**Oryza sativa Os08g0511900 – Os08g0511900 protein**

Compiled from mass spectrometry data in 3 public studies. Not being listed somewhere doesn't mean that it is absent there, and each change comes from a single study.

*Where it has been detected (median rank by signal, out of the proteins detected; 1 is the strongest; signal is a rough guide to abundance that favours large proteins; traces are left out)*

• shoot (Oryza sativa with Rhizoctonia solani); rank 1300 of 4300 (1 study)
• seedling; rank 1400 of 4200 (1 study)
• shoot; rank 1400 of 4300 (1 study)
• leaf; rank 3600 of 6200 (1 study)

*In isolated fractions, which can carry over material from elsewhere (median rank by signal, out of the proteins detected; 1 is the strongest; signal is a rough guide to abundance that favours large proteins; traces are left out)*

• shoot, extracellular vesicles (Oryza sativa with Rhizoctonia solani); rank 620 of 3300 (1 study)
• shoot, extracellular vesicles; rank 720 of 3900 (1 study)